**Felis catus PTGES3, Prostaglandin E synthase 3**

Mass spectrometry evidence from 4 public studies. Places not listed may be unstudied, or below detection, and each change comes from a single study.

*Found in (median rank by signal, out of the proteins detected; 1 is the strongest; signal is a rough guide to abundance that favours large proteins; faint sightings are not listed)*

* oocytes | no. 900 of 3200 (1 study)
* renal medulla | no. 860 of 2400 (1 study)
* renal cortex | no. 890 of 2600 (1 study)
* connective tissue | no. 810 of 1800 (1 study)
* blood serum | no. 1100 of 1600 (1 study)
* skeletal muscle | no. 1300 of 2100 (1 study)